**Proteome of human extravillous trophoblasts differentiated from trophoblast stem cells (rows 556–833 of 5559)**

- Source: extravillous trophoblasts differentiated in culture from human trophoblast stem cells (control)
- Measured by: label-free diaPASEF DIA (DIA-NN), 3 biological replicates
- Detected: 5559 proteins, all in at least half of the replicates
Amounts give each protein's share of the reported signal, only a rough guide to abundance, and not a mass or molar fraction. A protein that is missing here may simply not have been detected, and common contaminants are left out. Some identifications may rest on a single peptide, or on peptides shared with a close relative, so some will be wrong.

| gene | description | abundance (%) | seen in |
| --- | --- | --- | --- |
| SCP2 | Sterol carrier protein 2 | 0.037 | 3/3 |
| PKP2 | Plakophilin-2 | 0.037 | 3/3 |
| SSR4 | Translocon-associated protein subunit delta | 0.037 | 3/3 |
| TMA7/TMA7B | Translation machinery-associated protein 7 | 0.037 | 3/3 |
| EPS8L2 | Epidermal growth factor receptor kinase substrate 8-like protein 2 | 0.037 | 3/3 |
| PPP1CC/PPP1CA/PPP1CB | Serine/threonine-protein phosphatase PP1-gamma catalytic subunit | 0.037 | 3/3 |
| SERBP1 | SERPINE1 mRNA-binding protein 1 | 0.037 | 3/3 |
| ATP5F1D | ATP synthase F(1) complex subunit delta, mitochondrial | 0.037 | 3/3 |
| UQCR10 | Cytochrome b-c1 complex subunit 9 | 0.037 | 3/3 |
| PTMA | Prothymosin alpha | 0.037 | 3/3 |
| TXNDC17 | Thioredoxin domain-containing protein 17 | 0.037 | 3/3 |
| EIF2S1 | Eukaryotic translation initiation factor 2 subunit 1 | 0.037 | 3/3 |
| H2BC11/H2BC17/H2BC3/… | Histone H2B type 1-J | 0.037 | 3/3 |
| SHMT2 | Serine hydroxymethyltransferase, mitochondrial | 0.036 | 3/3 |
| PLEC | Plectin | 0.036 | 3/3 |
| DAB2 | Disabled homolog 2 | 0.036 | 3/3 |
| ECH1 | Delta(3,5)-Delta(2,4)-dienoyl-CoA isomerase, mitochondrial | 0.036 | 3/3 |
| PSME1 | Proteasome activator complex subunit 1 | 0.036 | 3/3 |
| TIGAR | Fructose-2,6-bisphosphatase TIGAR | 0.036 | 3/3 |
| FDPS | Farnesyl pyrophosphate synthase | 0.036 | 3/3 |
| CNDP2 | Cytosolic non-specific dipeptidase | 0.036 | 3/3 |
| SLC7A8 | Large neutral amino acids transporter small subunit 2 | 0.036 | 3/3 |
| LYPLA1 | Acyl-protein thioesterase 1 | 0.036 | 3/3 |
| TUBB2A | Tubulin beta-2A chain | 0.035 | 3/3 |
| USP14 | Ubiquitin carboxyl-terminal hydrolase 14 | 0.035 | 3/3 |
| ATP6V1E1 | V-type proton ATPase subunit E 1 | 0.035 | 3/3 |
| ARL1 | ADP-ribosylation factor-like protein 1 | 0.035 | 3/3 |
| LGALS3 | Galectin-3 | 0.035 | 3/3 |
| CDK14/CDK1/CDK4/… | Cyclin-dependent kinase 14 | 0.035 | 2/3 |
| DNM2/DNM1 | Dynamin-2 | 0.035 | 3/3 |
| SLC30A7 | Zinc transporter 7 | 0.035 | 3/3 |
| SRI | Sorcin | 0.035 | 3/3 |
| EIF4B | Eukaryotic translation initiation factor 4B | 0.035 | 3/3 |
| TM9SF3 | Transmembrane 9 superfamily member 3 | 0.035 | 3/3 |
| RTN3 | Reticulon-3 | 0.035 | 3/3 |
| PCBP2 | Poly(rC)-binding protein 2 | 0.035 | 3/3 |
| EIF3C/EIF3CL | Eukaryotic translation initiation factor 3 subunit C | 0.035 | 3/3 |
| CAPN1 | Calpain-1 catalytic subunit | 0.035 | 3/3 |
| PSMD3 | 26S proteasome non-ATPase regulatory subunit 3 | 0.034 | 3/3 |
| PPP1CB | Serine/threonine-protein phosphatase PP1-beta catalytic subunit | 0.034 | 3/3 |
| SYNGR2 | Synaptogyrin-2 | 0.034 | 3/3 |
| DNAJC3 | DnaJ homolog subfamily C member 3 | 0.034 | 3/3 |
| SNRPD3 | Small nuclear ribonucleoprotein Sm D3 | 0.034 | 3/3 |
| ATP5MJ | ATP synthase F(0) complex subunit j, mitochondrial | 0.034 | 3/3 |
| PHOSPHO1 | Phosphoethanolamine/phosphocholine phosphatase | 0.034 | 3/3 |
| STAT1 | Signal transducer and activator of transcription 1-alpha/beta | 0.034 | 3/3 |
| ATP5MK | ATP synthase F(0) complex subunit k, mitochondrial | 0.034 | 3/3 |
| S100A4 | Protein S100-A4 | 0.034 | 3/3 |
| TXNRD1 | Thioredoxin reductase 1, cytoplasmic | 0.033 | 3/3 |
| ATP6V1B1/ATP6V1B2 | V-type proton ATPase subunit B, kidney isoform | 0.033 | 3/3 |
| GNG12 | Guanine nucleotide-binding protein G(I)/G(S)/G(O) subunit gamma-12 | 0.033 | 3/3 |
| HNRNPF | Heterogeneous nuclear ribonucleoprotein F | 0.033 | 3/3 |
| PGM2 | Phosphopentomutase | 0.033 | 3/3 |
| CHMP1B | Charged multivesicular body protein 1b | 0.033 | 3/3 |
| BOLA2 | BolA-like protein 2 | 0.033 | 3/3 |
| IPO7 | Importin-7 | 0.033 | 3/3 |
| STRAP | Serine-threonine kinase receptor-associated protein | 0.033 | 3/3 |
| PDXDC1 | Pyridoxal-dependent decarboxylase domain-containing protein 1 | 0.033 | 3/3 |
| KHDRBS1 | KH domain-containing, RNA-binding, signal transduction-associated protein 1 | 0.033 | 3/3 |
| DNAJA2 | DnaJ homolog subfamily A member 2 | 0.033 | 3/3 |
| HSD17B10 | 3-hydroxyacyl-CoA dehydrogenase type-2 | 0.032 | 3/3 |
| SMS | Spermine synthase | 0.032 | 3/3 |
| PDCD6IP | Programmed cell death 6-interacting protein | 0.032 | 3/3 |
| EIF3H | Eukaryotic translation initiation factor 3 subunit H | 0.032 | 3/3 |
| ANXA7 | Annexin A7 | 0.032 | 3/3 |
| ITGB4 | Integrin beta-4 | 0.032 | 3/3 |
| AP1B1 | AP-1 complex subunit beta-1 | 0.032 | 3/3 |
| MFNG/HSD11B2 | Beta-1,3-N-acetylglucosaminyltransferase manic fringe | 0.032 | 3/3 |
| ACAT2 | Acetyl-CoA acetyltransferase, cytosolic | 0.032 | 3/3 |
| DHCR7 | 7-dehydrocholesterol reductase | 0.032 | 3/3 |
| PACSIN2 | Protein kinase C and casein kinase substrate in neurons protein 2 | 0.032 | 3/3 |
| COPZ1 | Coatomer subunit zeta-1 | 0.032 | 3/3 |
| LYPLA2 | Acyl-protein thioesterase 2 | 0.032 | 3/3 |
| PFDN2 | Prefoldin subunit 2 | 0.032 | 3/3 |
| CAPG | Macrophage-capping protein | 0.032 | 3/3 |
| CDH1 | Cadherin-1 | 0.032 | 3/3 |
| GFPT1 | Glutamine--fructose-6-phosphate aminotransferase [isomerizing] 1 | 0.032 | 3/3 |
| ALDH18A1 | Delta-1-pyrroline-5-carboxylate synthase | 0.032 | 3/3 |
| H2AZ1/H2AZ2 | Histone H2A.Z | 0.032 | 3/3 |
| RPS15 | Small ribosomal subunit protein uS19 | 0.032 | 3/3 |
| PDGFRB/KIT/PDGFRA/… | Platelet-derived growth factor receptor beta | 0.032 | 3/3 |
| TBCA | Tubulin-specific chaperone A | 0.032 | 3/3 |
| DNM1L | Dynamin-1-like protein | 0.032 | 3/3 |
| TRIM28 | Transcription intermediary factor 1-beta | 0.032 | 3/3 |
| SNRPG/SNRPGP15 | Small nuclear ribonucleoprotein G | 0.032 | 3/3 |
| GNB1/GNB2/GNB4 | Guanine nucleotide-binding protein G(I)/G(S)/G(T) subunit beta-1 | 0.032 | 3/3 |
| RPS23 | Small ribosomal subunit protein uS12 | 0.031 | 3/3 |
| ACP1 | Low molecular weight phosphotyrosine protein phosphatase | 0.031 | 3/3 |
| CYB5R3 | NADH-cytochrome b5 reductase 3 | 0.031 | 3/3 |
| CAND1 | Cullin-associated NEDD8-dissociated protein 1 | 0.031 | 3/3 |
| ATP2A1/ATP2A2 | Sarcoplasmic/endoplasmic reticulum calcium ATPase 1 | 0.031 | 3/3 |
| PSMC3 | 26S proteasome regulatory subunit 6A | 0.031 | 3/3 |
| PTMS | Parathymosin | 0.031 | 3/3 |
| DHX15 | ATP-dependent RNA helicase DHX15 | 0.031 | 3/3 |
| ALDH1A1/ALDH2 | Aldehyde dehydrogenase 1A1 | 0.031 | 3/3 |
| STARD10 | START domain-containing protein 10 | 0.031 | 3/3 |
| GRB2 | Growth factor receptor-bound protein 2 | 0.031 | 3/3 |
| GDF15 | Growth/differentiation factor 15 | 0.031 | 3/3 |
| HM13 | Signal peptide peptidase | 0.031 | 3/3 |
| TGM2 | Protein-glutamine gamma-glutamyltransferase 2 | 0.031 | 3/3 |
| EIF3K | Eukaryotic translation initiation factor 3 subunit K | 0.031 | 3/3 |
| HSD17B4 | Peroxisomal multifunctional enzyme type 2 | 0.031 | 3/3 |
| DLD | Dihydrolipoyl dehydrogenase, mitochondrial | 0.031 | 3/3 |
| RANGAP1 | Ran GTPase-activating protein 1 | 0.031 | 3/3 |
| HNRNPH3/HNRNPH1/HNRNPH2 | Heterogeneous nuclear ribonucleoprotein H3 | 0.031 | 3/3 |
| NUDCD1 | NudC domain-containing protein 1 | 0.03 | 3/3 |
| COX5A | Cytochrome c oxidase subunit 5A, mitochondrial | 0.03 | 3/3 |
| ESD | S-formylglutathione hydrolase | 0.03 | 3/3 |
| GOT1 | Aspartate aminotransferase, cytoplasmic | 0.03 | 3/3 |
| CD59 | CD59 glycoprotein | 0.03 | 3/3 |
| NIN/RRBP1 | Ninein | 0.03 | 3/3 |
| BZW2 | eIF5-mimic protein 1 | 0.03 | 3/3 |
| EGFR | Epidermal growth factor receptor | 0.03 | 3/3 |
| NCLN | BOS complex subunit NCLN | 0.03 | 3/3 |
| SEPTIN7/SEPTIN14 | Septin-7 | 0.03 | 3/3 |
| TMX1 | Thioredoxin-related transmembrane protein 1 | 0.03 | 3/3 |
| HNRNPDL/HNRNPD | Heterogeneous nuclear ribonucleoprotein D-like | 0.03 | 3/3 |
| CTNND1 | Catenin delta-1 | 0.03 | 3/3 |
| PSMC5 | 26S proteasome regulatory subunit 8 | 0.03 | 3/3 |
| EIF3J | Eukaryotic translation initiation factor 3 subunit J | 0.03 | 3/3 |
| DHX9 | ATP-dependent RNA helicase A | 0.03 | 3/3 |
| PYGL/PYGB/PYGM | Glycogen phosphorylase, liver form | 0.03 | 3/3 |
| ARPC1B | Actin-related protein 2/3 complex subunit 1B | 0.03 | 3/3 |
| EIF6 | Eukaryotic translation initiation factor 6 | 0.03 | 3/3 |
| AK3 | GTP:AMP phosphotransferase AK3, mitochondrial | 0.03 | 3/3 |
| TARS1 | Threonine--tRNA ligase 1, cytoplasmic | 0.03 | 3/3 |
| CLDN6 | Claudin-6 | 0.03 | 3/3 |
| HK1 | Hexokinase-1 | 0.03 | 3/3 |
| MT-CO1 | Cytochrome c oxidase subunit 1 | 0.029 | 3/3 |
| OLA1 | Obg-like ATPase 1 | 0.029 | 3/3 |
| PSMD13 | 26S proteasome non-ATPase regulatory subunit 13 | 0.029 | 3/3 |
| RBBP7 | Histone-binding protein RBBP7 | 0.029 | 3/3 |
| PNP | Purine nucleoside phosphorylase | 0.029 | 3/3 |
| GNB2 | Guanine nucleotide-binding protein G(I)/G(S)/G(T) subunit beta-2 | 0.029 | 3/3 |
| HDGF | Hepatoma-derived growth factor | 0.029 | 3/3 |
| PSMC4 | 26S proteasome regulatory subunit 6B | 0.029 | 3/3 |
| PSMD14 | 26S proteasome non-ATPase regulatory subunit 14 | 0.029 | 3/3 |
| VASP | Vasodilator-stimulated phosphoprotein | 0.029 | 3/3 |
| SRSF7 | Serine/arginine-rich splicing factor 7 | 0.029 | 3/3 |
| FUBP1 | Far upstream element-binding protein 1 | 0.029 | 3/3 |
| DYNLL1/DYNLL2 | Dynein light chain 1, cytoplasmic | 0.029 | 3/3 |
| ACADVL | Very long-chain specific acyl-CoA dehydrogenase, mitochondrial | 0.029 | 3/3 |
| CRIP1 | Cysteine-rich protein 1 | 0.029 | 3/3 |
| PDHB | Pyruvate dehydrogenase E1 component subunit beta, mitochondrial | 0.029 | 3/3 |
| CKB | Creatine kinase B-type | 0.029 | 3/3 |
| DLAT | Dihydrolipoyllysine-residue acetyltransferase component of pyruvate dehydrogenase complex, mitochondrial | 0.029 | 3/3 |
| GLDC | Glycine dehydrogenase (decarboxylating), mitochondrial | 0.029 | 3/3 |
| ATP6V1A | V-type proton ATPase catalytic subunit A | 0.029 | 3/3 |
| GH1/GH2/CSH1/… | Somatotropin | 0.029 | 3/3 |
| ACTR1B/ACTR1A | Beta-centractin | 0.029 | 3/3 |
| SCD | Stearoyl-CoA desaturase | 0.029 | 3/3 |
| PSMD11 | 26S proteasome non-ATPase regulatory subunit 11 | 0.029 | 3/3 |
| MAOA | Amine oxidase [flavin-containing] A | 0.029 | 3/3 |
| CD55 | Complement decay-accelerating factor | 0.029 | 3/3 |
| SSB | Lupus La protein | 0.029 | 3/3 |
| NRAS/HRAS/KRAS | GTPase NRas | 0.029 | 3/3 |
| G3BP1 | Ras GTPase-activating protein-binding protein 1 | 0.028 | 3/3 |
| CALM1/CALM2/CALM3 | Calmodulin-1 | 0.028 | 3/3 |
| ARCN1 | Coatomer subunit delta | 0.028 | 3/3 |
| TMEM97 | Sigma intracellular receptor 2 | 0.028 | 3/3 |
| NIBAN2 | Protein Niban 2 | 0.028 | 3/3 |
| SSBP1 | Single-stranded DNA-binding protein, mitochondrial | 0.028 | 3/3 |
| DDX1 | ATP-dependent RNA helicase DDX1 | 0.028 | 3/3 |
| EWSR1 | RNA-binding protein EWS | 0.028 | 3/3 |
| NUDC | Nuclear migration protein nudC | 0.028 | 3/3 |
| AK2 | Adenylate kinase 2, mitochondrial | 0.028 | 3/3 |
| ZMPSTE24 | CAAX prenyl protease 1 homolog | 0.028 | 3/3 |
| SEPTIN9 | Septin-9 | 0.028 | 3/3 |
| USP5 | Ubiquitin carboxyl-terminal hydrolase 5 | 0.028 | 3/3 |
| QARS1 | Glutamine--tRNA ligase | 0.027 | 3/3 |
| APEH | Acylamino-acid-releasing enzyme | 0.027 | 3/3 |
| OAT | Ornithine aminotransferase, mitochondrial | 0.027 | 3/3 |
| PSMA3 | Proteasome subunit alpha type-3 | 0.027 | 3/3 |
| LAMP2 | Lysosome-associated membrane glycoprotein 2 | 0.027 | 3/3 |
| SRM | Spermidine synthase | 0.027 | 3/3 |
| GPX1 | Glutathione peroxidase 1 | 0.027 | 3/3 |
| TMEM33 | Transmembrane protein 33 | 0.027 | 3/3 |
| GRPEL1 | GrpE protein homolog 1, mitochondrial | 0.027 | 3/3 |
| CNPY2 | Protein canopy homolog 2 | 0.027 | 3/3 |
| CNN3/CNN2 | Calponin-3 | 0.027 | 3/3 |
| SNX6 | Sorting nexin-6 | 0.027 | 3/3 |
| API5 | Apoptosis inhibitor 5 | 0.027 | 3/3 |
| HDLBP | Vigilin | 0.027 | 3/3 |
| SOD1 | Superoxide dismutase [Cu-Zn] | 0.027 | 3/3 |
| TECR | Very-long-chain enoyl-CoA reductase | 0.027 | 3/3 |
| ETF1 | Eukaryotic peptide chain release factor subunit 1 | 0.027 | 3/3 |
| LASP1 | LIM and SH3 domain protein 1 | 0.027 | 3/3 |
| GNAI2/GNAI3/GNAI1 | Guanine nucleotide-binding protein G(i) subunit alpha-2 | 0.027 | 3/3 |
| CPNE1 | Copine-1 | 0.027 | 3/3 |
| HLA-G | HLA class I histocompatibility antigen, alpha chain G | 0.027 | 3/3 |
| VPS26A | Vacuolar protein sorting-associated protein 26A | 0.027 | 3/3 |
| PGM3 | Phosphoacetylglucosamine mutase | 0.026 | 3/3 |
| UBE2L3/UBE2L5 | Ubiquitin-conjugating enzyme E2 L3 | 0.026 | 3/3 |
| ECI1 | Enoyl-CoA delta isomerase 1, mitochondrial | 0.026 | 3/3 |
| VAPA | Vesicle-associated membrane protein-associated protein A | 0.026 | 3/3 |
| IDH3A | Isocitrate dehydrogenase [NAD] subunit alpha, mitochondrial | 0.026 | 3/3 |
| FSCN1 | Fascin | 0.026 | 3/3 |
| UGGT1 | UDP-glucose:glycoprotein glucosyltransferase 1 | 0.026 | 3/3 |
| TFAM | Transcription factor A, mitochondrial | 0.026 | 3/3 |
| GCN1 | Stalled ribosome sensor GCN1 | 0.026 | 3/3 |
| IMPA2 | Inositol monophosphatase 2 | 0.026 | 3/3 |
| ARF6 | ADP-ribosylation factor 6 | 0.026 | 3/3 |
| PGLS | 6-phosphogluconolactonase | 0.026 | 3/3 |
| CORO1C | Coronin-1C | 0.026 | 3/3 |
| PSMB4 | Proteasome subunit beta type-4 | 0.026 | 3/3 |
| BZW1/BZW2 | eIF5-mimic protein 2 | 0.026 | 3/3 |
| EIF3I | Eukaryotic translation initiation factor 3 subunit I | 0.026 | 3/3 |
| PRDX4 | Peroxiredoxin-4 | 0.026 | 3/3 |
| RAB35 | Ras-related protein Rab-35 | 0.026 | 3/3 |
| NACA | Nascent polypeptide-associated complex subunit alpha | 0.026 | 3/3 |
| SLC16A3 | Monocarboxylate transporter 4 | 0.026 | 3/3 |
| NARS1 | Asparagine--tRNA ligase, cytoplasmic | 0.026 | 3/3 |
| ERG28 | Ergosterol biosynthetic protein 28 homolog | 0.026 | 3/3 |
| TM9SF2 | Transmembrane 9 superfamily member 2 | 0.026 | 3/3 |
| MT-ATP6 | ATP synthase F(0) complex subunit a | 0.026 | 3/3 |
| IARS1 | Isoleucine--tRNA ligase, cytoplasmic | 0.026 | 3/3 |
| PSG1/PSG9/PSG6/… | Pregnancy-specific beta-1-glycoprotein 1 | 0.026 | 3/3 |
| BCAT2 | Branched-chain-amino-acid aminotransferase, mitochondrial | 0.026 | 3/3 |
| POR | NADPH--cytochrome P450 reductase | 0.026 | 3/3 |
| YARS1 | Tyrosine--tRNA ligase, cytoplasmic | 0.026 | 3/3 |
| COMT | Catechol O-methyltransferase | 0.026 | 3/3 |
| RAP2A/RAP2B/RAP2C | Ras-related protein Rap-2a | 0.026 | 3/3 |
| ATP2B1/ATP2B4/ATP2B2/… | Plasma membrane calcium-transporting ATPase 1 | 0.026 | 3/3 |
| STT3B | Dolichyl-diphosphooligosaccharide--protein glycosyltransferase subunit STT3B | 0.026 | 3/3 |
| AIMP2 | Aminoacyl tRNA synthase complex-interacting multifunctional protein 2 | 0.026 | 3/3 |
| NHERF1 | Na(+)/H(+) exchange regulatory cofactor NHE-RF1 | 0.025 | 3/3 |
| AP2A1 | AP-2 complex subunit alpha-1 | 0.025 | 3/3 |
| APEX1 | DNA repair nuclease/redox regulator APEX1 | 0.025 | 3/3 |
| GFPT2/GFPT1 | Glutamine--fructose-6-phosphate aminotransferase [isomerizing] 2 | 0.025 | 3/3 |
| RPL37A/RPL37AP8 | Large ribosomal subunit protein eL43 | 0.025 | 3/3 |
| RAB3D/RAP1B/RAP1A/… | Ras-related protein Rab-3D | 0.025 | 3/3 |
| MTAP | S-methyl-5'-thioadenosine phosphorylase | 0.025 | 3/3 |
| TPD52 | Tumor protein D52 | 0.025 | 3/3 |
| CARS1 | Cysteine--tRNA ligase, cytoplasmic | 0.025 | 3/3 |
| EIF4E | Eukaryotic translation initiation factor 4E | 0.025 | 3/3 |
| COLGALT1 | Procollagen galactosyltransferase 1 | 0.025 | 3/3 |
| PCMT1 | Protein-L-isoaspartate(D-aspartate) O-methyltransferase | 0.025 | 3/3 |
| MAN2A1 | Alpha-mannosidase 2 | 0.025 | 3/3 |
| EIF3L | Eukaryotic translation initiation factor 3 subunit L | 0.025 | 3/3 |
| MAPRE1 | Microtubule-associated protein RP/EB family member 1 | 0.025 | 3/3 |
| ANXA11 | Annexin A11 | 0.025 | 3/3 |
| SNX5 | Sorting nexin-5 | 0.025 | 3/3 |
| RRAS/RRAS2 | Ras-related protein R-Ras | 0.025 | 3/3 |
| NDUFA4 | Cytochrome c oxidase subunit NDUFA4 | 0.025 | 3/3 |
| PSMB5 | Proteasome subunit beta type-5 | 0.025 | 3/3 |
| CACYBP | Calcyclin-binding protein | 0.025 | 3/3 |
| AHSA1 | Activator of 90 kDa heat shock protein ATPase homolog 1 | 0.025 | 3/3 |
| ACO2 | Aconitate hydratase, mitochondrial | 0.025 | 3/3 |
| SEC23B | Protein transport protein Sec23B | 0.025 | 3/3 |
| ARL8B | ADP-ribosylation factor-like protein 8B | 0.025 | 3/3 |
| BCAT1 | Branched-chain-amino-acid aminotransferase, cytosolic | 0.025 | 3/3 |
| DDX17 | Probable ATP-dependent RNA helicase DDX17 | 0.025 | 3/3 |
| NOMO3/NOMO1/NOMO2 | BOS complex subunit NOMO3 | 0.025 | 3/3 |
| PITPNB/PITPNA | Phosphatidylinositol transfer protein beta isoform | 0.024 | 3/3 |
| MTHFD1 | C-1-tetrahydrofolate synthase, cytoplasmic | 0.024 | 3/3 |
| RAB18 | Ras-related protein Rab-18 | 0.024 | 3/3 |
| CAPRIN1 | Caprin-1 | 0.024 | 3/3 |
| NAP1L4 | Nucleosome assembly protein 1-like 4 | 0.024 | 3/3 |
| PDHA1 | Pyruvate dehydrogenase E1 component subunit alpha, somatic form, mitochondrial | 0.024 | 3/3 |
| EIF5 | Eukaryotic translation initiation factor 5 | 0.024 | 3/3 |
| BASP1 | Brain acid soluble protein 1 | 0.024 | 3/3 |
| UQCRC2 | Cytochrome b-c1 complex subunit 2, mitochondrial | 0.024 | 3/3 |
| RTCB | RNA-splicing ligase RtcB homolog | 0.024 | 3/3 |
| PAFAH1B1 | Platelet-activating factor acetylhydrolase IB subunit beta | 0.024 | 3/3 |
| PAK3/PAK1/PAK2 | Serine/threonine-protein kinase PAK 3 | 0.024 | 3/3 |
| COX7C | Cytochrome c oxidase subunit 7C, mitochondrial | 0.024 | 3/3 |
| ATP6V1C1/ATP6V1C2 | V-type proton ATPase subunit C 1 | 0.024 | 3/3 |
| PSMD2 | 26S proteasome non-ATPase regulatory subunit 2 | 0.024 | 3/3 |
| OGDH | 2-oxoglutarate dehydrogenase complex component E1 | 0.024 | 3/3 |
| TES | Testin | 0.024 | 3/3 |
| ETHE1 | Persulfide dioxygenase ETHE1, mitochondrial | 0.024 | 3/3 |
| EIF3D | Eukaryotic translation initiation factor 3 subunit D | 0.024 | 3/3 |
| STMN2 | Stathmin-2 | 0.024 | 3/3 |
| HDAC1/HDAC2 | Histone deacetylase 1 | 0.024 | 3/3 |
| PPM1B | Protein phosphatase 1B | 0.024 | 3/3 |
| EIF2S2 | Eukaryotic translation initiation factor 2 subunit 2 | 0.024 | 3/3 |
| EIF4G3/EIF4G1 | Eukaryotic translation initiation factor 4 gamma 3 | 0.024 | 3/3 |
| M6PR | Cation-dependent mannose-6-phosphate receptor | 0.024 | 3/3 |